== MRPS17 Small ribosomal subunit protein uS17m, Homo sapiens (entries 1 to 207 of 621) ==

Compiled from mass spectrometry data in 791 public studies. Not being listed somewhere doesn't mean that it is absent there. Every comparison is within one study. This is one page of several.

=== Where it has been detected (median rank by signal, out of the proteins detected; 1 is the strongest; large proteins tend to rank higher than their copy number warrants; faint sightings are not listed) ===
* VL-17A cells  rank 460 of 6100 (1 study)
* telencephalic organoids  rank 570 of 5900 (1 study)
* left ventricle myocardium  rank 440 of 2800 (1 study)
* HSC-6 cells  rank 580 of 3200 (1 study)
* KYSE-270 cells  rank 940 of 8300 (1 study)
* glioma stem cells  rank 1000 of 7000 (3 studies, 1000 to 1400)
* neurons  rank 1000 of 5800 (1 study)
* OV231 cells  rank 1100 of 7200 (1 study)
* CuFi-5 cells  rank 810 of 3700 (1 study)
* epithelial cells  rank 720 of 2900 (1 study)
* double-positive cells  rank 1000 of 5800 (1 study)
* MEG-01 cells  rank 1200 of 7300 (2 studies, 540 to 1800)
* germinal vesicle oocytes  rank 1100 of 6000 (1 study)
* SK-N-BE(2)-C cells  rank 1000 of 4700 (1 study)
* prostate tumor orthograft (Homo sapiens with Mus musculus)  rank 820 of 3000 (1 study)
* iPSC-derived endothelial cells  rank 1300 of 6700 (1 study)
* SCC-25 cells  rank 880 of 3300 (1 study)
* myotubes  rank 800 of 2500 (1 study)
* LNCaP cells  rank 1200 of 6000 (5 studies, 840 to 1500)
* 2-cell embryo  rank 1300 of 6100 (1 study)
* prostate cancer cells  rank 1400 of 7100 (3 studies, 440 to 1900)
* limbal epithelial stem cells  rank 1100 of 4100 (1 study)
* Ramos cells  rank 1400 of 5500 (4 studies, 1200 to 2000)
* iPSC-derived astrocytes  rank 1400 of 6000 (2 studies, 1300 to 1500)
* blastocyst  rank 1400 of 5800 (1 study)
* skin organoid epidermis  rank 1600 of 7100 (1 study)
* BT40 cells  rank 1300 of 4600 (1 study)
* HT-29 cells  rank 1800 of 9100 (3 studies, 1500 to 1900)
* lymphoma cell lines  rank 1900 of 9100 (1 study)
* cardiac microtissue  rank 1100 of 3300 (1 study)
* NB1 cells  rank 1800 of 8300 (2 studies, 1700 to 1900)
* QBI-293 cells  rank 1700 of 7000 (1 study)
* jejunal enteroids  rank 1600 of 6700 (1 study)
* colorectal tumor  rank 1600 of 6100 (3 studies, 1600 to 3500)
* N/TERT-1 keratinocytes  rank 1700 of 6900 (1 study)
* differentiated neural progenitor cells  rank 1600 of 5900 (1 study)
* A2780 cells  rank 1600 of 6100 (4 studies, 1100 to 2400)
* LS1034 cells  rank 1900 of 7900 (1 study)
* MelJuSo cells  rank 1500 of 5000 (2 studies, 920 to 2100)
* pancreatic cancer cells  rank 1600 of 5900 (2 studies, 1200 to 2000)
* rectal cancer  rank 1300 of 4000 (1 study)
* HEK293T cells  rank 1600 of 5400 (33 studies, middle half 1300 to 2900)
* SU.86.86 cells  rank 1900 of 7900 (1 study)
* OV81.2 cells  rank 1800 of 7200 (1 study)
* 1321N1 cells  rank 2200 of 11000 (1 study)
* IGROV1 cells  rank 1600 of 5200 (1 study)
* intracellular in epithelial cells (Pseudomonas aeruginosa with Homo sapiens)  rank 1400 of 4200 (1 study)
* skin tumor  rank 1800 of 6500 (1 study)
* OVCAR-3 cells  rank 2100 of 8700 (2 studies, 1700 to 2500)
* Huh7 xenograft tumor (Homo sapiens with Mus musculus)  rank 1500 of 4400 (1 study)
* fibroblasts (Homo sapiens with Human betaherpesvirus 5)  rank 1900 of 6900 (1 study)
* myospheres  rank 1100 of 2500 (1 study)
* LS180 cells  rank 2400 of 11000 (1 study)
* SK-HEP-1 cells  rank 1400 of 3600 (1 study)
* 143B cells  rank 1600 of 4500 (1 study)
* jejunal enterocytes  rank 1800 of 6200 (1 study)
* WM-266-4 cells  rank 1200 of 2500 (1 study)
* ES-2 cells  rank 1700 of 4800 (1 study)
* SW480 and SW620 cells  rank 1500 of 3700 (1 study)
* H1299 cells  rank 2100 of 7300 (3 studies, 1900 to 2200)
* B-ALL cells  rank 1000 of 1800 (1 study)
* HepG2 cells  rank 2000 of 7000 (16 studies, middle half 1800 to 2200)
* SW480 cells  rank 2200 of 7900 (5 studies, 770 to 3500)
* OVSAHO cells  rank 1700 of 5000 (1 study)
* RH36 cells  rank 1600 of 4300 (1 study)
* induced hepatocytes  rank 1900 of 5900 (1 study)
* NCI-H292 cells  rank 1900 of 6000 (1 study)
* amniotic fluid cells  rank 1300 of 2700 (1 study)
* mobilized peripheral blood CD34+ cells  rank 2300 of 8300 (1 study)
* BE(2)-C cells  rank 1900 of 5400 (2 studies, 1800 to 1900)
* HEK293 cells  rank 2000 of 6500 (40 studies, middle half 1500 to 2400)
* skeletal muscle  rank 1600 of 4200 (3 studies, 1400 to 2100)
* iPSC-derived neurons  rank 2100 of 6600 (5 studies, 810 to 3000)
* HMEC-1 cells  rank 1500 of 3300 (1 study)
* IMR-32 cells  rank 1400 of 3200 (1 study)
* HUVEC-CS cells  rank 2000 of 5900 (1 study)
* THP-1 macrophages (Homo sapiens with Vaccinia virus)  rank 2200 of 7200 (1 study)
* NIH:OVCAR-3 cells  rank 1800 of 4900 (1 study)
* Jurkat cells  rank 2100 of 6200 (13 studies, middle half 1800 to 2400)
* iPSC-derived cardiomyocyte differentiation culture  rank 1700 of 4400 (1 study)
* hTERT RPE-1 cells  rank 1600 of 3800 (1 study)
* C3A cells  rank 1600 of 3400 (1 study)
* left ventricle  rank 1900 of 5000 (5 studies, 1600 to 2500)
* low-grade serous ovarian carcinoma cell lines  rank 2000 of 5500 (1 study)
* NCI-H1975 cells  rank 2400 of 7900 (1 study)
* T-ALL cells  rank 2300 of 7500 (1 study)
* iPSC-derived cardiomyocytes  rank 1800 of 4600 (4 studies, 1400 to 3000)
* microglia  rank 2300 of 7200 (1 study)
* heart left ventricle  rank 2000 of 5500 (3 studies, 1600 to 3200)
* leukemic stem/progenitor cells  rank 2400 of 7800 (1 study)
* KCNR cells  rank 2500 of 8700 (1 study)
* MCF10A cells  rank 2000 of 5600 (7 studies, 1200 to 3500)
* BT-474 cells  rank 2100 of 6100 (3 studies, 1600 to 2600)
* SK-N-BE(2) cells  rank 2200 of 6600 (2 studies, 1600 to 2800)
* jejunal mucosa  rank 2200 of 6400 (1 study)
* SW620 cells  rank 2200 of 6500 (3 studies, 1500 to 3000)
* RD cells  rank 2400 of 7700 (2 studies, 2300 to 2500)
* EGI-1 cells  rank 2100 of 5800 (1 study)
* endothelial colony forming cells  rank 2500 of 8300 (1 study)
* ChiPS4 cells  rank 1700 of 3900 (1 study)
* SK-BR-3 cells  rank 1800 of 4400 (2 studies, 1600 to 2100)
* HEK293 Flp-In cells  rank 2500 of 8400 (1 study)
* neural progenitor cells  rank 2400 of 7300 (3 studies, 920 to 2700)
* oocytes  rank 1200 of 1900 (1 study)
* left atrium  rank 2000 of 5300 (1 study)
* adipocytes  rank 1500 of 3000 (1 study)
* tumor pericytes  rank 2100 of 5600 (1 study)
* fibroblasts  rank 2300 of 6800 (5 studies, 1900 to 3900)
* BT12 cells  rank 1400 of 2400 (1 study)
* skin fibroblasts  rank 1900 of 4400 (3 studies, 1300 to 1900)
* skeletal muscle fibers  rank 1300 of 2100 (2 studies, 1100 to 1500)
* SK-MEL-147 cells  rank 2500 of 8000 (1 study)
* lung endothelial cells  rank 2600 of 8500 (1 study)
* kidney endothelial cells  rank 2600 of 8500 (1 study)
* K562 cells  rank 2200 of 5900 (19 studies, middle half 1600 to 2800)
* aortic endothelial cells  rank 2600 of 8600 (1 study)
* NUGC-4 cells  rank 1400 of 2300 (1 study)
* DU145 cells  rank 2300 of 6200 (2 studies, 1700 to 2800)
* lung adenocarcinoma cells  rank 2400 of 7100 (2 studies, 1500 to 3300)
* SH-SY5Y cells  rank 2600 of 8000 (10 studies, middle half 2000 to 4100)
* MV4-11 cells  rank 2300 of 6300 (6 studies, 1700 to 3700)
* AC16 cells  rank 2300 of 6500 (2 studies, 2000 to 2600)
* proximal tubular epithelial cells  rank 2300 of 6400 (1 study)
* brain endothelial cells  rank 2700 of 8500 (1 study)
* CHLA-266 cells  rank 1500 of 2700 (1 study)
* WPMY-1 cells  rank 1600 of 3100 (1 study)
* Huh7 cells  rank 2500 of 7300 (10 studies, middle half 1800 to 3100)
* AsPC-1 cells  rank 1800 of 4000 (1 study)
* T47D cells  rank 1800 of 3800 (5 studies, 1200 to 2400)
* hepatocyte-like cells  rank 1700 of 3300 (1 study)
* gastric cancer cell lines  rank 2500 of 7500 (1 study)
* SNU-C5 cells (Homo sapiens with Escherichia coli)  rank 2800 of 9100 (1 study)
* PC-3 cells  rank 2300 of 6400 (7 studies, 2100 to 3400)
* IMR-90 cells  rank 2600 of 8100 (1 study)
* RKO cells  rank 2200 of 5600 (6 studies, 1500 to 2900)
* HepaRG cells  rank 1400 of 2200 (2 studies, 1300 to 1500)
* HFFF-TERT fibroblasts (Homo sapiens with human cytomegalovirus)  rank 2200 of 5800 (1 study)
* BLM cells  rank 2600 of 7700 (1 study)
* HaCaT cells  rank 2300 of 5800 (5 studies, 770 to 3300)
* LUHMES cells  rank 2000 of 4700 (2 studies, 1700 to 2400)
* MKN45 cells  rank 1500 of 2400 (1 study)
* SQ20B cells  rank 1700 of 3200 (1 study)
* TIG-3 cells  rank 2400 of 6700 (1 study)
* U2OS cells  rank 2200 of 5400 (17 studies, middle half 1800 to 2800)
* 22Rv1 cells  rank 2200 of 5600 (6 studies, 1300 to 2900)
* primary hepatocytes  rank 2200 of 5400 (2 studies, 1900 to 2500)
* MCF-7 cells  rank 2200 of 5400 (22 studies, middle half 1500 to 2800)
* KURAMOCHI cells  rank 2100 of 5100 (1 study)
* AML cells  rank 2300 of 5800 (4 studies, 1700 to 3900)
* HBEC3-KT cells  rank 2100 of 4600 (1 study)
* Burkitt lymphoma tumor  rank 2100 of 4900 (1 study)
* 293T cells  rank 2200 of 5400 (2 studies, 1800 to 2600)
* right atrium  rank 2200 of 5200 (2 studies, 1800 to 2600)
* right atrial appendage  rank 1900 of 3900 (1 study)
* pancreatic cancer cell lines  rank 1800 of 3500 (1 study)
* H1792 cells  rank 1600 of 2900 (1 study)
* MUTZ-3 cells  rank 2000 of 4200 (1 study)
* OMM2.5 cells  rank 1800 of 3400 (1 study)
* CD8+ CAR-T cells  rank 2400 of 6400 (1 study)
* HFFF-TERT fibroblasts (Homo sapiens with Human betaherpesvirus 5)  rank 2700 of 7800 (1 study)
* A431 cells  rank 2700 of 7900 (3 studies, 1800 to 4400)
* SNU-C5 cells  rank 2700 of 8000 (1 study)
* SUP-T1 cells  rank 1600 of 2700 (2 studies, 1100 to 2100)
* T cells  rank 2000 of 4400 (1 study)
* MO3.13 cells  rank 1500 of 2400 (2 studies, 1100 to 1900)
* iPSC-derived midbrain dopaminergic neurons  rank 2500 of 6800 (2 studies, 2400 to 2700)
* A673 cells  rank 2400 of 5900 (2 studies, 2000 to 2700)
* MOLM-13 cells  rank 2400 of 5800 (3 studies, 1300 to 3500)
* PEO1 cells  rank 2400 of 6300 (1 study)
* heart  rank 2000 of 4300 (2 studies, 1800 to 2300)
* Mast97 cells  rank 2900 of 8700 (1 study)
* iPSC-derived macrophages  rank 2500 of 6400 (2 studies, 2300 to 2700)
* 293T cells (Homo sapiens with Severe acute respiratory syndrome coronavirus 2)  rank 2700 of 7600 (1 study)
* SK-N-SH cells  rank 1800 of 3300 (1 study)
* coronary artery endothelial cells  rank 2200 of 4800 (1 study)
* AMO-1 cells  rank 2000 of 3900 (2 studies, 1300 to 2600)
* JSQ-3 cells  rank 1800 of 3300 (1 study)
* AGS cells  rank 2300 of 5300 (3 studies, 2100 to 3300)
* RPMI-8226 cells  rank 2500 of 6200 (2 studies, 2100 to 2800)
* embryonic stem cells  rank 2700 of 7200 (5 studies, 2200 to 5400)
* LP-1 cells  rank 2800 of 8100 (1 study)
* hepatic progenitor cells  rank 1800 of 3400 (1 study)
* HMy2.C1R cells  rank 2800 of 7700 (1 study)
* HAP1 cells  rank 2700 of 7000 (10 studies, middle half 1700 to 3300)
* T24 cells  rank 2400 of 5700 (3 studies, 1500 to 3000)
* MAST109 cells  rank 3000 of 8700 (1 study)
* A549 cells  rank 2600 of 6400 (22 studies, middle half 2000 to 3100)
* cardiac organoids  rank 2300 of 5200 (2 studies, 2300 to 2400)
* liver metastasis  rank 2700 of 7000 (1 study)
* OVCAR-8 cells  rank 2500 of 6000 (3 studies, 1100 to 3500)
* dermal fibroblasts  rank 2500 of 5900 (5 studies, 920 to 4000)
* intestinal organoid monolayers (Homo sapiens with microbial community)  rank 2600 of 6300 (1 study)
* hematopoietic stem cells  rank 1900 of 3500 (1 study)
* cancer cell lines  rank 2700 of 6900 (2 studies, 2400 to 3000)
* SeAx cells  rank 1900 of 3500 (1 study)
* MCF7 and T47D cells  rank 2800 of 7400 (1 study)
* HCT116 cells  rank 2400 of 5500 (22 studies, middle half 2100 to 3000)
* TT cells  rank 3000 of 8100 (1 study)
* Kasumi-1 cells  rank 2400 of 5200 (2 studies, 1500 to 3300)
* HUVEC  rank 2700 of 6500 (5 studies, 1300 to 3000)
* DLD-1 cells  rank 2200 of 4600 (5 studies, 1900 to 3300)
* HCC1937 cells  rank 2100 of 4100 (1 study)
* HL-60 cells  rank 2500 of 5500 (4 studies, 1700 to 3500)
* SK-N-SH cells (Homo sapiens with Japanese encephalitis virus)  rank 1900 of 3200 (1 study)
* T-REx-293 cells  rank 2800 of 7100 (2 studies, 2500 to 3200)
* DAOY cells  rank 2600 of 5900 (2 studies, 2500 to 2600)
* CD4+ CAR-T cells  rank 2400 of 5100 (1 study)